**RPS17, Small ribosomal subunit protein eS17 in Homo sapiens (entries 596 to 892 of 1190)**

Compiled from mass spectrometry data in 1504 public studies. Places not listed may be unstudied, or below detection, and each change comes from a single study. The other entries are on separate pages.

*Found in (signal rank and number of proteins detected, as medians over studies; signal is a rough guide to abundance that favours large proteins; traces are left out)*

  cortical neurons | rank 530 of 2200 (1 study)
  NB1 cells | rank 1000 of 8300 (2 studies, 530 to 1500)
  muscle-tendon tissue | rank 620 of 3000 (1 study)
  nasal epithelium ALI culture (Homo sapiens with Severe acute respiratory syndrome coronavirus 2) | rank 750 of 4300 (1 study)
  SUIT-2.028 cells | rank 480 of 1700 (1 study)
  TEX cells | rank 940 of 6800 (1 study)
  CD4+ CAR-T cells | rank 820 of 5100 (1 study)
  LN-229 cells | rank 510 of 2000 (2 studies, 310 to 710)
  PC-3 and PC-3M cells | rank 590 of 2600 (1 study)
  nasal epithelium ALI culture | rank 760 of 4300 (1 study)
  T24 cells | rank 630 of 3000 (3 studies, 220 to 900)
  iPSC-derived cortical neurons | rank 860 of 5500 (2 studies, 660 to 1100)
  CFPAC-1 cells | rank 540 of 2200 (2 studies, 480 to 600)
  MCF7 and T47D cells | rank 1000 of 7400 (1 study)
  UPMM2 cells | rank 650 of 3000 (1 study)
  MO3.13 cells | rank 510 of 1800 (4 studies, 140 to 1000)
  3D intestinal model (Homo sapiens with Entamoeba histolytica) | rank 420 of 1200 (1 study)
  high-grade glioma | rank 700 of 3500 (2 studies, 400 to 1000)
  skull | rank 850 of 5100 (1 study)
  PL45 cells | rank 600 of 2500 (1 study)
  monocyte-derived mature dendritic cells | rank 750 of 3900 (1 study)
  BT-549 cells | rank 920 of 5900 (4 studies, 510 to 1400)
  distal colon | rank 480 of 1600 (1 study)
  KM12L4a cells | rank 910 of 5600 (1 study)
  DU145 cells | rank 950 of 6200 (2 studies, 580 to 1300)
  urothelial tumor cells | rank 740 of 3700 (1 study)
  placental villi (Homo sapiens with Zika virus) | rank 690 of 3200 (1 study)
  bone marrow mesenchymal stromal cells | rank 840 of 4800 (2 studies, 660 to 1000)
  testicular peritubular cells | rank 610 of 2600 (2 studies, 600 to 620)
  EA.hy926 cells | rank 1100 of 7900 (2 studies, 390 to 1800)
  ileum | rank 730 of 3500 (1 study)
  CHLA-266 cells | rank 650 of 2700 (1 study)
  amniotic fluid cells | rank 650 of 2700 (1 study)
  proximal colon | rank 490 of 1600 (1 study)
  MSTO-211H spheroids | rank 240 of 360 (1 study)
  spleen | rank 710 of 3200 (1 study)
  iris | rank 660 of 2800 (1 study)
  3D intestinal model | rank 410 of 1100 (1 study)
  MDA-MB-231-LM2 cells | rank 940 of 5600 (1 study)
  RT-112 cells | rank 640 of 2600 (2 studies, 450 to 830)
  NCI-H660 cells | rank 1200 of 9500 (1 study)
  pancreatic ductal adenocarcinoma cells | rank 480 of 1400 (1 study)
  tonsil | rank 760 of 3600 (2 studies, 710 to 810)
  urothelial tumoroids | rank 780 of 3800 (1 study)
  colon | rank 660 of 2700 (9 studies, middle half 580 to 1100)
  neuroepithelial stem cells | rank 720 of 3200 (1 study)
  hippocampus | rank 830 of 4200 (3 studies, 560 to 1400)
  SK-BR-3 cells | rank 950 of 5600 (3 studies, 140 to 1100)
  lymph node | rank 570 of 2000 (1 study)
  colon cancer cells | rank 1000 of 6100 (1 study)
  NCI-H292 cells | rank 580 of 2000 (1 study)
  endometrium | rank 810 of 4000 (1 study)
  pancreatic tumor epithelium | rank 730 of 3200 (1 study)
  type 1 skeletal muscle fibers | rank 560 of 1900 (1 study)
  kidney cortex | rank 720 of 3100 (3 studies, 290 to 1100)
  monocyte-derived mature dendritic cells (Homo sapiens with Human alphaherpesvirus 1) | rank 810 of 3900 (1 study)
  Capan-2 cells | rank 640 of 2400 (3 studies, 560 to 730)
  naive B cells | rank 750 of 3300 (2 studies, 370 to 1100)
  colorectal tumor | rank 830 of 4000 (5 studies, 350 to 1200)
  vertebra | rank 990 of 5700 (1 study)
  A549-hACE2 cells (Homo sapiens with Severe acute respiratory syndrome coronavirus 2) | rank 1100 of 6700 (1 study)
  iPSC-derived neural stem cells (Homo sapiens with Dengue virus) | rank 510 of 1500 (1 study)
  HLE-B3 cells | rank 900 of 4600 (1 study)
  midbrain organoids | rank 1000 of 6300 (1 study)
  primary hepatocytes | rank 930 of 4900 (3 studies, 570 to 1200)
  olfactory mucosa | rank 760 of 3300 (1 study)
  A549-hACE2 cells | rank 1100 of 6700 (1 study)
  monocyte-derived mature dendritic cells (Homo sapiens with Human alphaherpesvirus 2) | rank 830 of 3900 (1 study)
  iPSC-derived cardioids | rank 900 of 4600 (1 study)
  adrenal medulla | rank 660 of 2400 (1 study)
  duodenum | rank 520 of 1500 (1 study)
  anterior lens capsule | rank 1000 of 5500 (1 study)
  PANC-1 and stellate cell co-culture | rank 640 of 2200 (1 study)
  maternal-fetal contact region | rank 470 of 1200 (1 study)
  synovial membrane | rank 1100 of 7000 (1 study)
  sonicate fluid | rank 720 of 2700 (1 study)
  metastatic pancreatic ductal adenocarcinoma tumor | rank 1100 of 7000 (1 study)
  pancreatic β-like cell spheroids | rank 670 of 2400 (1 study)
  esophagus | rank 730 of 2800 (6 studies, 98 to 1200)
  iPSC-derived neural cells | rank 1300 of 8300 (1 study)
  embryoid bodies | rank 1200 of 7200 (1 study)
  colon organoids | rank 820 of 3300 (3 studies, 210 to 1300)
  chorionic villi | rank 550 of 1500 (1 study)
  mature monocyte-derived dendritic cells (Homo sapiens with human herpesvirus 1) | rank 880 of 3800 (1 study)
  meibomian gland carcinoma cells | rank 880 of 3800 (1 study)
  NUGC-4 cells | rank 700 of 2300 (1 study)
  HCC38 cells | rank 450 of 960 (1 study)
  lung | rank 840 of 3400 (7 studies, 390 to 2100)
  placental villi | rank 830 of 3200 (1 study)
  fibroblasts (Homo sapiens with Murine respirovirus) | rank 1200 of 7300 (1 study)
  breast | rank 750 of 2600 (5 studies, 400 to 3900)
  buccal epithelial cells | rank 310 of 440 (1 study)
  left ventricle myocardium | rank 780 of 2800 (1 study)
  oral squamous cell carcinoma tissue | rank 610 of 1700 (1 study)
  induced neurons | rank 1100 of 5900 (5 studies, 480 to 1700)
  ReN-derived astrocytes | rank 720 of 2300 (1 study)
  SW1710 cells | rank 750 of 2500 (1 study)
  semen | rank 630 of 1800 (1 study)
  skin mast cells | rank 810 of 2900 (1 study)
  retina | rank 960 of 4100 (2 studies, 950 to 980)
  tumor | rank 1200 of 6200 (1 study)
  bone marrow stromal cells | rank 800 of 2800 (2 studies, 410 to 1200)
  MCF7-TR cells | rank 850 of 3100 (1 study)
  transplanted colon organoids | rank 1000 of 4700 (1 study)
  HCCLM3 cells | rank 1200 of 5800 (1 study)
  reticulocytes | rank 520 of 1200 (1 study)
  C-33 A cells | rank 570 of 1400 (1 study)
  OMM2.3 cells | rank 890 of 3300 (1 study)
  proximal tubular epithelial cells | rank 1300 of 6400 (1 study)
  dentate gyrus | rank 1100 of 4900 (1 study)
  pancreatic islets | rank 1100 of 5200 (2 studies, 460 to 1800)
  adrenal gland | rank 1300 of 6300 (3 studies, 470 to 2400)
  intestine | rank 770 of 2400 (2 studies, 720 to 820)
  subcutaneous adipose tissue | rank 990 of 3900 (3 studies, 920 to 1800)
  iPSC-derived macrophages | rank 1100 of 4500 (4 studies, 500 to 2000)
  mature scar | rank 600 of 1400 (1 study)
  intervertebral disc | rank 600 of 1400 (1 study)
  2-cell embryo | rank 1300 of 6100 (1 study)
  glioblastoma tumor | rank 900 of 3100 (1 study)
  decidua | rank 700 of 1900 (1 study)
  pheochromocytoma cells | rank 980 of 3600 (1 study)
  skin-derived mast cells | rank 1000 of 4100 (1 study)
  UPMD2 cells | rank 930 of 3200 (1 study)
  colon submucosa/wall | rank 910 of 3000 (1 study)
  internal thoracic artery endothelial cells | rank 910 of 3000 (1 study)
  peripheral blood leukocytes | rank 1100 of 4100 (1 study)
  heart | rank 980 of 3500 (4 studies, 910 to 2700)
  visceral adipose tissue | rank 810 of 2400 (2 studies, 770 to 850)
  mesangial cells | rank 1400 of 6800 (1 study)
  mature monocyte-derived dendritic cells (Homo sapiens with human herpesvirus 2) | rank 1000 of 3800 (1 study)
  sensorimotor cortex | rank 950 of 3200 (1 study)
  thyroid gland | rank 1100 of 4000 (3 studies, 940 to 1400)
  tumor-associated macrophages | rank 1200 of 4700 (2 studies, 690 to 1600)
  colon mucosa | rank 970 of 3300 (3 studies, 560 to 1500)
  umbilical cord blood | rank 800 of 2200 (1 study)
  gingival epithelial cells | rank 570 of 1100 (1 study)
  RERF-LC-KJ cells | rank 970 of 3300 (1 study)
  alveolar type 2 epithelial cells | rank 870 of 2600 (1 study)
  thyroid | rank 780 of 2000 (2 studies, 690 to 860)
  peripheral blood mononuclear cells | rank 1400 of 5900 (5 studies, 180 to 4400)
  terminal ileum | rank 690 of 1500 (1 study)
  middle temporal gyrus | rank 1000 of 3200 (1 study)
  liver spheroids | rank 1100 of 3700 (2 studies, 630 to 1500)
  epidermis | rank 770 of 1900 (3 studies, 440 to 1300)
  brainstem | rank 1100 of 4000 (1 study)
  amygdala | rank 750 of 1700 (1 study)
  SiHa cells | rank 690 of 1400 (1 study)
  right atrium | rank 1300 of 5200 (2 studies, 1300 to 1400)
  outer annulus fibrosus | rank 730 of 1500 (1 study)
  pancreatic tumor stroma | rank 820 of 1900 (1 study)
  kidney tubulointerstitium | rank 1600 of 6800 (1 study)
  prostate | rank 950 of 2500 (4 studies, 280 to 2100)
  OCI-Ly1 cells | rank 1700 of 7900 (1 study)
  left ventricle | rank 1400 of 5000 (5 studies, 840 to 2200)
  adipose tissue mast cells | rank 1000 of 3000 (1 study)
  adipocytes | rank 1200 of 3700 (2 studies, 800 to 1500)
  mammary gland | rank 590 of 950 (1 study)
  honeycomb cyst airway | rank 1100 of 3500 (1 study)
  lung alveoli | rank 800 of 1700 (1 study)
  placenta | rank 880 of 2100 (2 studies, 740 to 1000)
  interventricular septum | rank 1400 of 5400 (1 study)
  left atrium | rank 1400 of 5300 (1 study)
  colorectal adenoma | rank 1400 of 5200 (2 studies, 420 to 2400)
  neutrophils | rank 1100 of 3200 (3 studies, 460 to 1100)
  1411H cells | rank 900 of 2100 (1 study)
  tear fluid | rank 1100 of 3100 (4 studies, 580 to 1700)
  stem cell-derived cerebral organoids | rank 1500 of 5600 (1 study)
  glomeruli | rank 1200 of 3800 (2 studies, 600 to 1900)
  skeletal muscle fibers | rank 960 of 2300 (4 studies, 780 to 1200)
  brain | rank 1400 of 4900 (4 studies, 960 to 2700)
  infrarenal aorta | rank 980 of 2300 (1 study)
  saliva | rank 700 of 1200 (1 study)
  giant cell tumor of bone cells | rank 1700 of 7000 (1 study)
  B cells | rank 1400 of 4400 (2 studies, 980 to 1700)
  intracellular in epithelial cells (Pseudomonas aeruginosa with Homo sapiens) | rank 1300 of 4200 (1 study)
  blood | rank 1200 of 3400 (1 study)
  endometrial stromal cells | rank 750 of 1300 (1 study)
  KCNR cells | rank 2000 of 8700 (1 study)
  osteosarcoma cells | rank 1800 of 7100 (1 study)
  WI-38 cells | rank 1100 of 2500 (1 study)
  D283 Med cells | rank 2100 of 9600 (1 study)
  cortical plate | rank 1100 of 2600 (1 study)
  soleus muscle | rank 1500 of 4700 (2 studies, 1100 to 1900)
  cerebral cortex | rank 1600 of 5500 (5 studies, 1200 to 2000)
  heart left ventricle | rank 1200 of 3100 (5 studies, 1100 to 1900)
  kidney | rank 1200 of 3200 (7 studies, 660 to 3300)
  MAST109 cells | rank 2100 of 8700 (1 study)
  medulla oblongata | rank 1200 of 2900 (1 study)
  gastric tumor tissue immune cells | rank 900 of 1600 (1 study)
  glomerulus | rank 960 of 1800 (3 studies, 700 to 1100)
  sputum | rank 990 of 1900 (2 studies, 870 to 1100)
  ventricular zone | rank 1200 of 2600 (1 study)
  HFF cells infected with parasites (Toxoplasma gondii with Homo sapiens) | rank 1500 of 4000 (1 study)
  nasal mucosa | rank 1100 of 2400 (2 studies, 430 to 1800)
  VM-Cub-1 cells | rank 1100 of 2400 (1 study)
  prefrontal cortex | rank 1700 of 5100 (2 studies, 1100 to 2200)
  tumor interstitial fluid | rank 1100 of 2200 (1 study)
  aortic valve | rank 1400 of 3800 (1 study)
  skeletal muscle | rank 1100 of 2300 (12 studies, middle half 800 to 1600)
  meninges | rank 1200 of 2800 (2 studies, 860 to 1600)
  gastric tumor tissue | rank 910 of 1500 (1 study)
  Mast97 cells | rank 2200 of 8700 (1 study)
  tubulointerstitium | rank 860 of 1300 (1 study)
  testis | rank 1500 of 3900 (2 studies, 800 to 2200)
  dorsolateral prefrontal cortex | rank 1300 of 2800 (1 study)
  epithelium overlying fibroblastic foci | rank 1200 of 2500 (1 study)
  blood neutrophils | rank 1500 of 4000 (7 studies, 1100 to 2100)
  JJN-3 cells | rank 2200 of 8400 (1 study)
  colon goblet cells | rank 2000 of 6800 (1 study)
  pancreatic stroma | rank 1100 of 2000 (1 study)
  femoral artery | rank 1500 of 3600 (1 study)
  myocardium | rank 1300 of 2800 (1 study)
  ocular surface | rank 1000 of 1600 (1 study)
  substantia nigra | rank 1800 of 4800 (3 studies, 1000 to 3400)
  ovary | rank 1300 of 2300 (1 study)
  temporal lobe | rank 1600 of 3800 (1 study)
  olfactory bulb | rank 1600 of 3300 (1 study)
  fibroblastic foci | rank 1200 of 2000 (2 studies, 910 to 1600)
  right atrial appendage | rank 1800 of 3900 (1 study)
  thrombus | rank 1300 of 2300 (1 study)
  iPSC-derived retinal pigment epithelium | rank 2400 of 7600 (1 study)
  NCI-H929 cells | rank 2600 of 8500 (1 study)
  carotid atherosclerotic plaque | rank 1600 of 3000 (2 studies, 990 to 2100)
  oocytes | rank 1200 of 1900 (1 study)
  frontal cortex | rank 1700 of 3700 (5 studies, 840 to 2300)
  chronic lymphocytic leukemia cells | rank 1800 of 3800 (3 studies, 550 to 1900)
  pleura | rank 2200 of 5500 (1 study)
  differentiated neurons | rank 1700 of 3200 (1 study)
  anus | rank 1500 of 2600 (1 study)
  cerebellum | rank 1800 of 3700 (5 studies, 1200 to 2100)
  urine | rank 1500 of 2300 (1 study)
  small airway | rank 1600 of 2600 (1 study)
  left atrial appendage | rank 1500 of 2200 (1 study)
  kidney tubules | rank 2300 of 5000 (1 study)
  white matter | rank 2000 of 3600 (3 studies, 1400 to 2200)
  bronchoalveolar lavage fluid | rank 2000 of 3300 (2 studies, 1200 to 2800)
  premotor cortex | rank 2200 of 3700 (1 study)
  temporal cortex | rank 2600 of 4800 (2 studies, 2300 to 3000)
  low-grade serous ovarian cancer cells | rank 2200 of 3400 (1 study)
  occipital cortex | rank 2500 of 3800 (1 study)
  temporal artery | rank 2800 of 4200 (1 study)
  occipital artery | rank 2900 of 4200 (1 study)

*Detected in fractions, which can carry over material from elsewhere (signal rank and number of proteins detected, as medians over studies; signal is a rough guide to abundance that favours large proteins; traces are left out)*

  HPDE6-C7 cells, cell-derived extracellular matrix | rank 3 of 570 (1 study)
  endothelial cells, extracellular vesicles | rank 14 of 1100 (1 study)
  Huh7 cells, polysomes (Homo sapiens with Zika virus) | rank 25 of 960 (1 study)
  BEAS-2B cells, cytoplasm | rank 60 of 3800 (1 study)
  U2OS cells, microtubule-enriched residue | rank 54 of 2800 (1 study)
  iPSC-derived cardiac fibroblast matrix, decellularized extracellular matrix | rank 91 of 5700 (1 study)
  Huh7 cells, polysomes (Homo sapiens with Poliovirus) | rank 42 of 990 (1 study)
  Huh7 cells, polysomes (Homo sapiens with Dengue virus) | rank 42 of 880 (1 study)
  Huh7 cells, polysomes | rank 46 of 990 (1 study)
  HEK293 cells, polysome fractions 9-10 | rank 84 of 2900 (1 study)
  mammary epithelial cells, ribosomes | rank 56 of 880 (1 study)
  HEK293 cells, polysome fractions 11-20 | rank 94 of 2300 (1 study)
  HEK293 cells, extracellular vesicles | rank 56 of 770 (1 study)
  SW1353 cells, ribosomes | rank 39 of 360 (1 study)
  virions (Zaire ebolavirus with Homo sapiens) | rank 130 of 3300 (1 study)
  fibroblasts, organelles | rank 190 of 6700 (1 study)
  fibroblasts, organelles (Homo sapiens with Murine respirovirus) | rank 190 of 6700 (1 study)
  NGP cells, plasma membrane | rank 180 of 5500 (1 study)
  rhabdomyosarcoma cells, membranes | rank 160 of 4500 (1 study)
  HEK293 cells, nucleoplasm | rank 150 of 3700 (2 studies, 100 to 200)
  HEK293 cells, Sarkosyl-soluble fraction | rank 150 of 3300 (1 study)
  AC16 cells, extracellular vesicles | rank 120 of 2000 (1 study)
  UM-UC-3 cells, extracellular matrix | rank 67 of 650 (1 study)
  brain microvascular endothelial cells, extracellular vesicles (Homo sapiens with Escherichia coli) | rank 97 of 1200 (1 study)
  MDA-MB-231 cells, cytosol | rank 200 of 4200 (1 study)
  HEK293 cells, cytosol | rank 150 of 2200 (2 studies, 87 to 220)
  fibroblasts, ribosomes | rank 68 of 400 (1 study)
  T24 cells, extracellular matrix | rank 100 of 880 (1 study)
  iPSC-derived astrocytes, extracellular vesicles (Homo sapiens with JC polyomavirus) | rank 210 of 3600 (1 study)
  engineered vascular tissue, ECM-enriched extract (guanidine) | rank 320 of 7800 (1 study)
  kidney organoids, extracellular matrix | rank 220 of 3500 (1 study)
  BEAS-2B cells, nucleus | rank 220 of 3600 (1 study)
  MRC-5 cells, membranes | rank 190 of 2800 (1 study)
  J82 cells, extracellular matrix | rank 78 of 430 (1 study)
  16HBE14o- cells, extracellular vesicles | rank 110 of 830 (1 study)
  engineered vascular tissue, soluble extract | rank 340 of 8100 (1 study)
  Expi293F cells, ribosomes | rank 79 of 410 (1 study)
  MIA PaCa-2 cells, membranes | rank 190 of 2300 (1 study)
  C-33 A cells, cytoplasm | rank 210 of 2300 (1 study)
  KG-1a cells, SMA-resistant membranes | rank 230 of 2700 (1 study)
  Jurkat cells, SMA-resistant membranes | rank 180 of 1500 (1 study)
  fetal cortex cerebroids, soluble ECM fraction | rank 240 of 2800 (1 study)
  apoptotic bodies, extracellular vesicles | rank 220 of 2200 (1 study)
  foreskin fibroblasts, cytoplasm | rank 350 of 5900 (1 study)
  MDA-MB-231 cells, nucleus | rank 320 of 4600 (1 study)
  A549 cells, nucleus | rank 180 of 1500 (1 study)
  MT-2 cells, culture medium (Homo sapiens with human T-lymphotropic virus 1) | rank 140 of 830 (1 study)
  liver, microsomes | rank 290 of 3800 (1 study)
  myoblasts, membranes | rank 260 of 3000 (1 study)
  Jurkat cells, extracellular vesicles | rank 310 of 4100 (2 studies, 280 to 340)
  dermal fibroblasts, extracellular matrix | rank 180 of 1400 (1 study)
  THP-1 cells, culture medium | rank 220 of 2000 (1 study)
  U-87 MG cells, histones | rank 90 of 320 (1 study)
  CD138+ myeloma plasma cells, cell surface | rank 120 of 510 (1 study)
  lung fibroblasts, extracellular matrix | rank 160 of 850 (1 study)